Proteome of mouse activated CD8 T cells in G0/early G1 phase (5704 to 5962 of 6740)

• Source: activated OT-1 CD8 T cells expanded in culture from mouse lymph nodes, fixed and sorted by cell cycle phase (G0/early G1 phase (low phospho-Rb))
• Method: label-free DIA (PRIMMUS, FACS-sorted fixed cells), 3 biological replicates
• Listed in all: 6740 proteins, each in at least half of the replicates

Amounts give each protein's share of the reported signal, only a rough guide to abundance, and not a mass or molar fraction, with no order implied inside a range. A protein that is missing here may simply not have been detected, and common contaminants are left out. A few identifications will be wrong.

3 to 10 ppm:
• Abcb8, Mitochondrial potassium channel ATP-binding subunit
• Abl2, Tyrosine-protein kinase ABL2
• Abraxas1, BRCA1-A complex subunit Abraxas 1
• Acox1, Peroxisomal acyl-coenzyme A oxidase 1
• Acy1, Aminoacylase-1
• Adat1, tRNA-specific adenosine deaminase 1
• Anapc10, Anaphase-promoting complex subunit 10
• Angel2, Protein angel homolog 2
• Ap4e1, AP-4 complex subunit epsilon-1
• Ap4s1, AP-4 complex subunit sigma-1
• Arhgap12, Rho GTPase-activating protein 12
• Arid4b, AT-rich interactive domain-containing protein 4B
• Armc5, Armadillo repeat-containing protein 5
• Armc7, Armadillo repeat-containing protein 7
• Arnt, Aryl hydrocarbon receptor nuclear translocator
• Arsb, Arylsulfatase B
• Asap1, Arf-GAP with SH3 domain, ANK repeat and PH domain-containing protein 1
• Atf2, Cyclic AMP-dependent transcription factor ATF-2
• Bicra, BRD4-interacting chromatin-remodeling complex-associated protein
• Birc2, Baculoviral IAP repeat-containing protein 2
• Bnip2, BCL2/adenovirus E1B 19 kDa protein-interacting protein 2
• Bora, Protein aurora borealis
• C2cd2l, Phospholipid transfer protein C2CD2L
• Ccdc167, Coiled-coil domain-containing protein 167
• Cchcr1, Coiled-coil alpha-helical rod protein 1
• Ccny, Cyclin-Y
• Cd226, CD226 antigen
• Cdh1, Cadherin-1
• Cdin1, CDAN1-interacting nuclease 1
• Cdk10, Cyclin-dependent kinase 10
• Cemip2, Cell surface hyaluronidase
• Cenpi, Centromere protein I
• Cep135, Centrosomal protein of 135 kDa
• Cep152, Centrosomal protein of 152 kDa
• Cep41, Centrosomal protein of 41 kDa
• Cep76, Centrosomal protein of 76 kDa
• Cep95, Centrosomal protein of 95 kDa
• Chpf, Chondroitin sulfate synthase 2
• Chst12, Carbohydrate sulfotransferase 12
• Chtf8, Chromosome transmission fidelity protein 8 homolog
• Clcn7, H(+)/Cl(-) exchange transporter 7
• Cpne2, Copine-2
• Crlf1, Cytokine receptor-like factor 1
• Crocc, Rootletin
• Crybg3, Beta/gamma crystallin domain-containing protein 3
• Ctbp2, C-terminal-binding protein 2
• Cyp2s1, Cytochrome P450 2S1
• Dapk2, Death-associated protein kinase 2
• Dapl1, Death-associated protein-like 1
• Dgke, Diacylglycerol kinase epsilon
• Dhx57, Putative ATP-dependent RNA helicase DHX57
• Dnaja4, DnaJ homolog subfamily A member 4
• Dnajc16, DnaJ homolog subfamily C member 16
• Dnmbp, Dynamin-binding protein
• Dpagt1, UDP-N-acetylglucosamine--dolichyl-phosphate N-acetylglucosaminephosphotransferase
• Dpcd, Protein DPCD
• Dysf, Dysferlin
• Eapp, E2F-associated phosphoprotein
• Echdc2, Enoyl-CoA hydratase domain-containing protein 2, mitochondrial
• Ect2, Protein ECT2
• Edem1, ER degradation-enhancing alpha-mannosidase-like protein 1
• Edrf1, Erythroid differentiation-related factor 1
• Eef2kmt, Protein-lysine N-methyltransferase EEF2KMT
• Etv3, ETS translocation variant 3
• Fads3, Fatty acid desaturase 3
• Fam20a, Pseudokinase FAM20A
• Fam210a, Protein FAM210A
• Fam241a, Uncharacterized protein FAM241A
• Fancg, Fanconi anemia group G protein homolog
• Fbxl6, F-box/LRR-repeat protein 6
• Fbxo45, F-box/SPRY domain-containing protein 1
• Fem1b, Protein fem-1 homolog B
• Fez2, Fasciculation and elongation protein zeta-2
• Firrm, FIGNL1-interacting regulator of recombination and mitosis
• Fkrp, Ribitol 5-phosphate transferase FKRP
• Flvcr1, Choline/ethanolamine transporter FLVCR1
• Fra10ac1, Protein FRA10AC1 homolog
• Fzr1, Fizzy-related protein homolog
• Gatb, Glutamyl-tRNA(Gln) amidotransferase subunit B, mitochondrial
• Gen1, Flap endonuclease GEN homolog 1
• Gimap6, GTPase IMAP family member 6
• Glb1, Beta-galactosidase
• Glul, Glutamine synthetase
• Golm2, Protein GOLM2
• Gpsm1, G-protein-signaling modulator 1
• Gpt2, Alanine aminotransferase 2
• Gstm1, Glutathione S-transferase Mu 1
• Gtpbp2, GTP-binding protein 2
• Gtpbp8, GTP-binding protein 8
• Gtse1, G2 and S phase-expressed protein 1
• Gusb, Beta-glucuronidase
• Haus2, HAUS augmin-like complex subunit 2
• Hdac5, Histone deacetylase 5
• Hdac8, Histone deacetylase 8
• Hjurp, Holliday junction recognition protein
• Hmgcr, 3-hydroxy-3-methylglutaryl-coenzyme A reductase
• Hmmr, Hyaluronan mediated motility receptor
• Hook1, Protein Hook homolog 1
• Hrob, Homologous recombination OB-fold protein
• Iba57, Iron-sulfur cluster assembly factor IBA57, mitochondrial
• Ift20, Intraflagellar transport protein 20 homolog
• Ikzf5, Zinc finger protein Pegasus
• Il7r, Interleukin-7 receptor subunit alpha
• Ing4, Inhibitor of growth protein 4
• Ino80c, INO80 complex subunit C
• Inpp5k, Inositol polyphosphate 5-phosphatase K
• Irf2, Interferon regulatory factor 2
• Itfg1, T-cell immunomodulatory protein
• Itfg2, KICSTOR complex protein ITFG2
• Itga2, Integrin alpha-2
• Jade2, E3 ubiquitin-protein ligase Jade-2
• Jarid2, Protein Jumonji
• Kct2, Keratinocyte-associated transmembrane protein 2
• Khnyn, Protein KHNYN
• Kif3a, Kinesin-like protein KIF3A
• Kif7, Kinesin-like protein KIF7
• Kptn, KICSTOR complex protein kaptin
• L3mbtl3, Lethal(3)malignant brain tumor-like protein 3
• Lin54, Protein lin-54 homolog
• Lipe, Hormone-sensitive lipase
• Lmtk2, Serine/threonine-protein kinase LMTK2
• Lpgat1, Acyl-CoA:lysophosphatidylglycerol acyltransferase 1
• Lrp10, Low-density lipoprotein receptor-related protein 10
• Lrrc14, Leucine-rich repeat-containing protein 14
• Lrrc32, Transforming growth factor beta activator LRRC32
• Maco1, Macoilin
• Malsu1, Mitochondrial assembly of ribosomal large subunit protein 1
• Maoa, Amine oxidase [flavin-containing] A
• Mapk8, Mitogen-activated protein kinase 8
• Mapkapk5, MAP kinase-activated protein kinase 5
• Mbp, Myelin basic protein
• Mcrip2, MAPK regulated corepressor interacting protein 2
• Meak7, MTOR-associated protein MEAK7
• Med13, Mediator of RNA polymerase II transcription subunit 13
• Med28, Mediator of RNA polymerase II transcription subunit 28
• Med9, Mediator of RNA polymerase II transcription subunit 9
• Mef2a, Myocyte-specific enhancer factor 2A
• Mex3d, RNA-binding protein MEX3D
• Mib2, E3 ubiquitin-protein ligase MIB2
• Mlst8, Target of rapamycin complex subunit LST8
• Mlycd, Malonyl-CoA decarboxylase, mitochondrial
• Mon1a, Vacuolar fusion protein MON1 homolog A
• Mplkip, M-phase-specific PLK1-interacting protein
• Mrps18c, Small ribosomal subunit protein bS18m
• Mrrf, Ribosome-recycling factor, mitochondrial
• Msantd2, Myb/SANT-like DNA-binding domain-containing protein 2
• Mtm1, Myotubularin
• Mtrf1l, Peptide chain release factor 1-like, mitochondrial
• Nckipsd, NCK-interacting protein with SH3 domain
• Neil1, Endonuclease 8-like 1
• Nf1, Neurofibromin
• Nlrc3, Protein NLRC3
• Npat, Protein NPAT
• Nsl1, Kinetochore-associated protein NSL1 homolog
• Nsun4, 5-cytosine rRNA methyltransferase NSUN4
• Nudt19, Acyl-coenzyme A diphosphatase NUDT19
• Ormdl1, ORM1-like protein 1
• Otud7b, OTU domain-containing protein 7B
• P0C913, Overexpressed in colon carcinoma 1 protein homolog
• Pbx2, Pre-B-cell leukemia transcription factor 2
• Pde6d, Retinal rod rhodopsin-sensitive cGMP 3',5'-cyclic phosphodiesterase subunit delta
• Pdf, Peptide deformylase, mitochondrial
• Pdzd11, PDZ domain-containing protein 11
• Pex10, Peroxisome biogenesis factor 10
• Phf12, PHD finger protein 12
• Phkb, Phosphorylase b kinase regulatory subunit beta
• Pithd1, PITH domain-containing protein 1
• Plcb2, 1-phosphatidylinositol 4,5-bisphosphate phosphodiesterase beta-2
• Pltp, Phospholipid transfer protein
• Plxna1, Plexin-A1
• Pnkd, Probable thioesterase PNKD
• Poc1a, POC1 centriolar protein homolog A
• Pot1, Protection of telomeres protein 1
• Ppcs, Phosphopantothenate--cysteine ligase
• Ppic, Peptidyl-prolyl cis-trans isomerase C
• Ppp2r3c, Serine/threonine-protein phosphatase 2A regulatory subunit B'' subunit gamma
• Prc1, Protein regulator of cytokinesis 1
• Psmc3ip, Homologous-pairing protein 2 homolog
• Ptpre, Receptor-type tyrosine-protein phosphatase epsilon
• Q3TEI4, Uncharacterized protein C15orf39 homolog
• Q8BGC1, UPF0489 protein C5orf22 homolog
• R3hcc1, R3H and coiled-coil domain-containing protein 1
• Rad17, Cell cycle checkpoint protein RAD17
• Rad54l2, Helicase ARIP4
• Rap2a, Ras-related protein Rap-2a
• Rbis, Ribosomal biogenesis factor
• Rbm48, RNA-binding protein 48
• Rcc1l, RCC1-like G exchanging factor-like protein
• Relt, Tumor necrosis factor receptor superfamily member 19L
• Resf1, Retroelement silencing factor 1
• Rfx7, DNA-binding protein RFX7
• Rhbdf1, Inactive rhomboid protein 1
• Rnasel, 2-5A-dependent ribonuclease
• Rnf145, RING finger protein 145
• Rrm2b, Ribonucleoside-diphosphate reductase subunit M2 B
• Rwdd2b, RWD domain-containing protein 2B
• S100a16, Protein S100-A16
• Sdf2, Stromal cell-derived factor 2
• Sdhaf2, Succinate dehydrogenase assembly factor 2, mitochondrial
• Secisbp2l, Selenocysteine insertion sequence-binding protein 2-like
• Senp6, Sentrin-specific protease 6
• Sesn1, Sestrin-1
• Sfmbt1, Scm-like with four MBT domains protein 1
• Sgo1, Shugoshin 1
• Siah1b, E3 ubiquitin-protein ligase SIAH1B
• Slc19a1, Reduced folate transporter
• Slc30a5, Proton-coupled zinc antiporter SLC30A5
• Snapc1, snRNA-activating protein complex subunit 1
• Socs1, Suppressor of cytokine signaling 1
• Sorbs1, Sorbin and SH3 domain-containing protein 1
• Spryd7, SPRY domain-containing protein 7
• St3gal4, CMP-N-acetylneuraminate-beta-galactosamide-alpha-2,3-sialyltransferase 4
• Stau2, Double-stranded RNA-binding protein Staufen homolog 2
• Stk11, Serine/threonine-protein kinase STK11
• Stk3, Serine/threonine-protein kinase 3
• Stxbp1, Syntaxin-binding protein 1
• Sufu, Suppressor of fused homolog
• Sugp2, SURP and G-patch domain-containing protein 2
• Supt20h, Transcription factor SPT20 homolog
• Taf1a, TATA box-binding protein-associated factor RNA polymerase I subunit A
• Tanc1, Protein TANC1
• Tatdn1, Deoxyribonuclease TATDN1
• Tcf12, Transcription factor 12
• Tdh, L-threonine 3-dehydrogenase, mitochondrial
• Tdrp, Testis development-related protein
• Tep1, Telomerase protein component 1
• Tfpt, TCF3 fusion partner homolog
• Tgfbr1, TGF-beta receptor type-1
• Tmem219, Insulin-like growth factor-binding protein 3 receptor
• Tmem259, Membralin
• Tmod2, Tropomodulin-2
• Tor3a, Torsin-3A
• Tp53, Cellular tumor antigen p53
• Traf3, TNF receptor-associated factor 3
• Traf4, TNF receptor-associated factor 4
• Trappc14, Trafficking protein particle complex subunit 14
• Trim47, E3 ubiquitin-protein ligase TRIM47
• Trit1, tRNA dimethylallyltransferase
• Tsr3, 18S rRNA aminocarboxypropyltransferase
• Tulp3, Tubby-related protein 3
• Usf2, Upstream stimulatory factor 2
• Usp32, Ubiquitin carboxyl-terminal hydrolase 32
• Vhl, von Hippel-Lindau disease tumor suppressor
• Vkorc1l1, Vitamin K epoxide reductase complex subunit 1-like protein 1
• Vps37a, Vacuolar protein sorting-associated protein 37A
• Wasl, Actin nucleation-promoting factor WASL
• Wdr83, WD repeat domain-containing protein 83
• Xiap, E3 ubiquitin-protein ligase XIAP
• Yif1a, Protein YIF1A
• Zbtb44, Zinc finger and BTB domain-containing protein 44
• Zc3h3, Zinc finger CCCH domain-containing protein 3
• Zdhhc3, Palmitoyltransferase ZDHHC3
• Zfp292, Zinc finger protein 292
• Zfyve26, Zinc finger FYVE domain-containing protein 26
• Zmym5, Zinc finger MYM-type protein 5
• Zmynd15, Zinc finger MYND domain-containing protein 15
• Znf219, Zinc finger protein 219
• Znf280d, Zinc finger protein 280D
• Zscan26, Zinc finger and SCAN domain-containing protein 26